## Protein content of untreated human LNCaP prostate cancer cells (1 to 542 of 5969)

LNCaP is an androgen-sensitive human prostate adenocarcinoma cell line derived from a lymph node metastasis. It expresses a functional androgen receptor. Whole-cell lysates of untreated cultures were analysed by label-free data-independent mass spectrometry, and served as controls in a study of the deoxyhypusine synthase inhibitor GC7.

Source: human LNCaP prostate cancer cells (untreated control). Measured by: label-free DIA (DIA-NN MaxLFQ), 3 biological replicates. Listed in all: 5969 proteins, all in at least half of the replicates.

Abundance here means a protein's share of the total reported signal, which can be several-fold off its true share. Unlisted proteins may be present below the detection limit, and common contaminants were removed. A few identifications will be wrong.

GAPDH	2.8%
HSPA8	1.3%
TUBA1C	1.2%
TUBB	1.1%
MIF	1%
HSPD1	0.82%
ENO1	0.76%
CKB	0.75%
EEF1A1/EEF1A1P5	0.73%
ACTB/ACTG1	0.59%
EEF2	0.49%
PKM	0.46%
RPS27A/UBA52	0.46%
PFN1	0.45%
PGK1	0.45%
PHGDH	0.44%
HSP90AB1	0.41%
ATP5F1A	0.39%
PRDX1	0.39%
LDHA	0.38%
ATP5F1B	0.38%
PPIA	0.36%
H1-4/H1-2	0.35%
PRDX6	0.33%
SLC25A5/SLC25A4/SLC25A6	0.32%
HSPE1	0.3%
SORD	0.29%
HSPA9	0.28%
PCK2	0.28%
HSPB1	0.28%
SHMT2	0.26%
YWHAZ	0.26%
NCL	0.26%
LDHB	0.26%
HNRNPK	0.25%
RPS9	0.25%
PPIB	0.24%
RPSA	0.24%
RPL27A	0.24%
HNRNPU	0.23%
PRDX2	0.23%
FASN	0.22%
RPS3	0.22%
TPI1	0.22%
MDH2	0.22%
HSP90B1	0.21%
RPL14	0.21%
RACK1	0.21%
TUBA4A	0.21%
SELENBP1	0.21%
RPS16	0.2%
RAN	0.2%
AHCY	0.2%
VCP	0.2%
RPL18	0.2%
SLC25A3	0.2%
H2AC21	0.2%
RPL5	0.2%
RPS18	0.2%
PARK7	0.2%
TUBB4A/TUBB/TUBB4B/…	0.19%
PA2G4	0.19%
CNDP2	0.19%
VDAC3	0.19%
PEBP1	0.19%
H2BC12/H2BC12L/H2BC5/…	0.19%
RPS10	0.18%
RPS25	0.18%
EEF1G	0.18%
IMPDH2	0.18%
PHB1	0.18%
POTEF/ACTB/ACTG1/…	0.18%
RPL4	0.17%
RPS13	0.17%
SET	0.17%
MAOA	0.17%
RPS5	0.17%
EIF4A1	0.17%
HSPA1L	0.17%
APRT	0.17%
TALDO1	0.17%
H1-5	0.17%
CLTC	0.16%
RPL7	0.16%
UBA1	0.16%
CCT3	0.16%
ALDOA	0.16%
PSAT1	0.16%
KPNB1	0.16%
MT-CO2	0.16%
PTGES3	0.15%
RPS14	0.15%
GANAB	0.15%
NME2P1/NME2	0.15%
RPL13	0.15%
HSPA5	0.15%
RPS15A	0.15%
VDAC2	0.15%
RPL12	0.14%
CS	0.14%
DDX39A/DDX39B	0.14%
CCT8	0.14%
STIP1	0.14%
KRT8	0.14%
ASNS	0.14%
SRSF3	0.14%
RPL30	0.14%
RPL26/RPL26L1	0.14%
CFL1	0.14%
PCBP2	0.14%
TARS1	0.14%
ECH1	0.14%
RPS8	0.14%
RPL27	0.14%
PABPC1/PABPC3	0.14%
PRDX3	0.14%
HNRNPC	0.13%
XRCC5	0.13%
PPA1	0.13%
LRPPRC	0.13%
GPI	0.13%
ATP5MG	0.13%
RPLP0	0.13%
H4C1	0.13%
TUBB4B	0.13%
RPL7A	0.13%
EEF1D	0.13%
RPL15	0.13%
PHB2	0.13%
GSR	0.13%
PAICS	0.12%
RPL6	0.12%
RPS3A	0.12%
HSP90AA1	0.12%
TCP1	0.12%
CCT4	0.12%
HSPA6	0.12%
TRIM28	0.12%
SLC25A4/SLC25A6	0.12%
RAB1A/RAB1B	0.12%
RPS6	0.12%
RPL11	0.12%
SND1	0.12%
HNRNPA1	0.11%
PCBP1	0.11%
RPL10A	0.11%
SFPQ	0.11%
RPS2	0.11%
GLO1	0.11%
HSPA1A/HSPA1B	0.11%
CALR	0.11%
P4HB	0.11%
MDH1	0.11%
ARHGDIA	0.11%
PDIA3	0.11%
NME1	0.11%
XRCC6	0.11%
TRAP1	0.11%
MTHFD1	0.11%
ETFA	0.11%
KRT18	0.11%
RPS4X	0.11%
GOT2	0.11%
UBE2N	0.11%
CSE1L	0.11%
IARS1	0.11%
IDH1	0.1%
CAND1	0.1%
YWHAG	0.1%
SNRPB	0.1%
HNRNPA2B1	0.1%
ILF2	0.1%
CPNE3	0.1%
TKT	0.1%
HSPA4	0.1%
ST13/ST13P5	0.1%
DCXR	0.1%
MGST1	0.099%
RPL31	0.099%
CLIC1	0.098%
VDAC1	0.098%
YWHAE	0.098%
HNRNPD	0.096%
PGD	0.096%
TFRC	0.095%
ATP5PO	0.095%
SLC25A10	0.094%
SOD1	0.093%
CLTCL1/CLTC	0.093%
RPL9	0.093%
HNRNPM	0.093%
TUFM	0.092%
PCBP3/PCBP1/PCBP2	0.092%
DHX9	0.092%
RPL36	0.092%
ATP1A1	0.091%
RPS28	0.091%
RPS12	0.091%
NARS1	0.09%
SSRP1	0.089%
FKBP4	0.089%
DDX21	0.089%
CANX	0.089%
ILF3	0.087%
GARS1	0.087%
PRDX5	0.087%
CKMT1A	0.087%
RPS11	0.087%
ATIC	0.086%
RBBP4/RBBP7	0.085%
HSD17B4	0.085%
PDIA6	0.085%
SLC25A11	0.083%
PRMT1	0.083%
KHSRP	0.083%
PPP2R1A	0.083%
ANXA5	0.083%
RPS23	0.082%
ETFB	0.082%
RPS19	0.082%
RPL18A	0.081%
CCT6A	0.081%
DDT	0.081%
MYH9	0.081%
PSMA7	0.08%
HNRNPH1	0.08%
TXN	0.08%
FLNA	0.08%
PRKDC	0.08%
CCT2	0.079%
WDR1	0.079%
PSMA1	0.079%
ACAT1	0.079%
EIF3B	0.078%
PCNA	0.078%
RPS20	0.078%
RPL8	0.078%
ATP5F1C	0.077%
HSD17B10	0.076%
RPN1	0.075%
NPM1	0.075%
PARP1	0.075%
MARS1	0.075%
DDX3X/DDX3Y	0.075%
RAB11A/RAB11B	0.074%
PSPH	0.074%
OLA1	0.074%
RPL23A	0.074%
ARF1	0.073%
EPHX1	0.073%
AHSA1	0.073%
EEF1B2	0.073%
H2AC4/H2AC20/H2AC18/…	0.072%
LRRC59	0.072%
RPL24	0.072%
RPL19	0.072%
EIF2S3/EIF2S3B	0.071%
VARS1	0.071%
SRM	0.071%
EIF3A	0.07%
DDOST	0.07%
HNRNPF	0.07%
RPS21	0.069%
SYNGR2	0.069%
RPS7	0.069%
TTLL12	0.068%
HM13	0.068%
PYCR1	0.068%
RPL3	0.067%
RPS26/RPS26P11	0.067%
TMEM109	0.066%
PSMA4	0.066%
RPL34	0.066%
PSMC1	0.066%
SERPINB6	0.066%
GDI2	0.066%
SYNCRIP	0.065%
RPL17	0.065%
AKR1A1	0.065%
AARS1	0.065%
EIF5A	0.065%
ACADVL	0.065%
XPOT	0.065%
RPL13A	0.064%
TSPO	0.064%
EPRS1	0.064%
DDX5	0.064%
APEH	0.064%
YARS1	0.064%
UGT2B17/UGT2B15	0.064%
COPB2	0.064%
CTSD	0.063%
GSS	0.063%
CCT7	0.063%
FUBP1	0.063%
CAPZA1	0.062%
GOT1	0.062%
FKBP3	0.062%
RAB7A	0.062%
DLD	0.062%
USP5	0.062%
CYCS	0.062%
SARS1	0.062%
DLST	0.061%
MGST2	0.061%
COX4I1	0.061%
DARS1	0.061%
CCT5	0.061%
ETF1	0.06%
GART	0.06%
ACLY	0.06%
PSMA6	0.059%
PSMB1	0.059%
DSTN	0.059%
SLC3A2	0.059%
MTCH2	0.059%
NACA	0.058%
USP14	0.058%
MATR3	0.058%
STEAP2	0.058%
PTBP1	0.058%
COMT	0.058%
PGAM1	0.058%
RPL23	0.057%
ATP5PD	0.057%
COPA	0.057%
PSMA3	0.057%
PSMD2	0.057%
ACO2	0.057%
PPP2CB/PPP2CA	0.056%
LAMP2	0.056%
FOLH1	0.056%
ANP32A	0.056%
CACYBP	0.056%
GGCT	0.056%
GMPS	0.056%
PDIA4	0.055%
HYOU1	0.055%
PC	0.055%
AK2	0.055%
WARS1	0.055%
CTNNA1	0.055%
RANBP1	0.054%
KPNA2	0.054%
PSMB4	0.054%
SF3B3	0.054%
SLC25A6	0.054%
LONP1	0.054%
RBM39	0.054%
RRM1	0.054%
SRSF1	0.053%
RUVBL1	0.053%
DHRS7	0.053%
HSPH1	0.053%
SRSF7	0.053%
LARS1	0.053%
C1QBP	0.052%
RPL29	0.052%
MCM5	0.052%
VPS35	0.052%
PRDX4	0.052%
ATP5PB	0.052%
ERP29	0.052%
PSME3	0.052%
ATP1B3	0.052%
EIF2S2	0.052%
PCBD1	0.052%
TXNDC17	0.052%
SNRPD1	0.051%
EIF2S1	0.051%
FH	0.051%
IMMT	0.051%
PRPF19	0.051%
EWSR1	0.05%
TMEM33	0.05%
EIF4G1	0.05%
PDHA1	0.05%
RPS4Y1/RPS4X/RPS4Y2	0.05%
LAP3	0.05%
SNRNP70	0.05%
APEX1	0.049%
ANXA7	0.049%
ECHS1	0.049%
IDH2	0.049%
FARSB	0.049%
NAMPT	0.049%
ATAD3B/ATAD3A	0.048%
ATP1B1	0.048%
SEC24C	0.048%
PSMC6	0.048%
DDX17	0.048%
MCM3	0.048%
PSMB2	0.048%
EIF6	0.047%
LARP1	0.047%
CDK1	0.047%
COPB1	0.047%
YBX1	0.047%
SSR4	0.047%
MME	0.047%
SIDT2	0.047%
CAP1	0.047%
MCM7	0.046%
NPEPPS	0.046%
PUF60	0.046%
ALDH18A1	0.046%
EIF3C	0.046%
ARL6IP5	0.046%
PSMB6	0.046%
PSMC4	0.046%
ANXA6	0.045%
GNA13	0.045%
FLNB	0.045%
SUB1	0.045%
RAD23B	0.045%
FEN1	0.045%
EIF5	0.045%
SURF4	0.045%
ECI1	0.045%
SERBP1	0.045%
SNRPE	0.044%
APMAP	0.044%
BLVRA	0.044%
TPM3/TPM1/TPM4	0.044%
LMNA	0.044%
SFXN1	0.044%
CKAP4	0.044%
SNRPD2	0.044%
EIF3F	0.044%
GCN1	0.044%
SLC1A5	0.044%
AIFM1	0.043%
RPL35A	0.043%
PDCD6IP	0.043%
PAFAH1B2	0.043%
RUVBL2	0.043%
RPL38	0.043%
IGF2R	0.043%
KARS1	0.043%
TXNL1	0.043%
PSMC5	0.043%
RBMX/RBMXL1	0.043%
OSBP	0.043%
PAFAH1B3	0.043%
NASP	0.043%
GSTO1	0.042%
UBE2M	0.042%
DDX6	0.042%
ACOT7	0.042%
DHCR24	0.042%
CSDE1	0.042%
IPO7	0.042%
STOML2	0.042%
LMAN2	0.042%
RPL35	0.042%
WDR77	0.042%
RARS1	0.042%
MAOB	0.042%
HINT1	0.042%
BSG	0.042%
GET3	0.042%
ALDH6A1	0.041%
ATXN10	0.041%
PRKCSH	0.041%
RPL22L1	0.041%
GRB10	0.041%
PSMB7	0.041%
UBE2V1/UBE2V2	0.041%
NDUFB10	0.041%
U2AF2	0.041%
ENDOD1	0.041%
MAT2A	0.041%
PTPA	0.041%
CARS1	0.041%
NDUFA4	0.041%
RAC2/RAC1	0.041%
ACACA	0.04%
YWHAQ	0.04%
HK1	0.04%
CAT	0.04%
ATP5MF	0.04%
DHX15	0.04%
NONO	0.04%
CMPK1	0.04%
PSMC3	0.04%
ARL3	0.04%
ERGIC1	0.04%
LMNB1	0.04%
H3-5	0.04%
CYC1	0.04%
DDX1	0.04%
ATP2A1/ATP2A2	0.04%
PSMD11	0.039%
MYBBP1A	0.039%
DLAT	0.039%
PSMC2	0.039%
LIMCH1	0.039%
EIF4B	0.039%
ACADSB	0.039%
NME2	0.039%
SKIC8	0.039%
RAC1	0.039%
EIF4A3	0.039%
ALDH9A1	0.039%
MCM2	0.039%
UGDH	0.038%
NAXE	0.038%
IPO5	0.038%
UAP1	0.038%
ARL1	0.038%
PSMD14	0.038%
PTGR1	0.038%
CTNND1	0.038%
EIF3K	0.038%
QARS1	0.038%
RPN2	0.038%
NQO1	0.038%
NDUFV2	0.038%
MCM6	0.038%
GFM1	0.038%
SYPL1	0.038%
UBE2I	0.037%
ACSL1	0.037%
CSTB	0.037%
NANS	0.037%
UBE2L3	0.037%
SF3B1	0.037%
PSMD8	0.037%
PSMD3	0.037%
PLEC	0.037%
MAP4	0.037%
ARPC4	0.037%
PRMT5	0.037%
LRRC47	0.037%
HNRNPDL	0.037%
CUTA	0.037%
ASB9	0.036%
ACP1	0.036%
STT3A	0.036%
UBE2D3/UBE2D2	0.036%
HNRNPUL2	0.036%
G6PD	0.036%

Besides glycolytic enzymes, chaperones and translation factors, the top of the list includes fatty acid synthase, sorbitol dehydrogenase, phosphoglycerate dehydrogenase and creatine kinase B. These are typical of this lipogenic, androgen-responsive line. Mitochondrial ATP synthase subunits and chaperonins also rank highly.